Title: Polar metabolite changes in human SEM leukemia cells after 14 days of copper chelation with BCS

BCS is a copper chelator. Prolonged copper limitation impairs cytochrome c oxidase, the copper-containing complex IV of the respiratory chain. SEM leukemia cells were grown for 14 days with 50 µM BCS or vehicle and their polar metabolites were compared by targeted HILIC LC-MS. De novo pyrimidine synthesis depends on the respiratory chain because dihydroorotate dehydrogenase passes electrons to ubiquinone.

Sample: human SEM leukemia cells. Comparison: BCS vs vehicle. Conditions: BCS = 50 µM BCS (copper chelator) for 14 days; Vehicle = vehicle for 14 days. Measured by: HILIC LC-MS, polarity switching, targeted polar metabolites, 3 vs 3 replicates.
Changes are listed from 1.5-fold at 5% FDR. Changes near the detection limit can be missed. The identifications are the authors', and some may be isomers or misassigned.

Of 92 compounds compared, 14 were higher and 15 lower in “BCS” than in “Vehicle”.

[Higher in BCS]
Ureidosuccinic acid: 41x, 3/3 agree; IMP: 7.5x, 3/3 agree; GMP: 6.1x, 3/3 agree; Sedoheptulose 7-phosphate: 5.4x, 3/3 agree; Succinic acid: 5.2x, 3/3 agree; Glycerol 3-phosphate: 4.4x, 3/3 agree; Fructose 6-phosphate or Glucose 1-phosphate: 3.3x, 3/3 agree; AMP: 3.1x, 3/3 agree; Fructose 1,6-bisphosphate: 2.3x, 3/3 agree.
Glucose 6-phosphate: 2.3x, 3/3 agree; NADH: 1.9x, 3/3 agree; Nicotinamide: 1.8x, 3/3 agree; GDP: 1.7x, 3/3 agree; Serine: 1.6x, 3/3 agree.

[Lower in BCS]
UTP: 8x, 3/3 agree; CTP: 6.1x, 3/3 agree; Citric acid: 6.1x, 3/3 agree; UDP-GlcNAc: 4.8x, 3/3 agree; cis-Aconitic acid: 4.4x, 3/3 agree; UDP: 3.3x, 3/3 agree; CDP: 3.2x, 3/3 agree; Aspartic acid: 2.6x, 3/3 agree; 2-Oxoglutaric acid: 2.4x, 3/3 agree; Saccharopine: 2.2x, 3/3 agree; 3-Methyl-2-oxovaleric acid: 1.8x, 3/3 agree; N-Acetylmethionine: 1.8x, 3/3 agree; 5'-Methylthioadenosine: 1.8x, 3/3 agree; Uric acid: 1.7x, 3/3 agree; Phosphoenolpyruvic acid: 1.5x, 3/3 agree.

Ureidosuccinic acid (carbamoyl aspartate) rises about 41-fold, while aspartate, UTP, CTP and UDP-GlcNAc fall. This fits restricted pyrimidine synthesis under respiratory chain dysfunction. Citrate, cis-aconitate and 2-oxoglutarate decrease while succinate increases, and the purine nucleotides IMP, GMP and AMP are higher.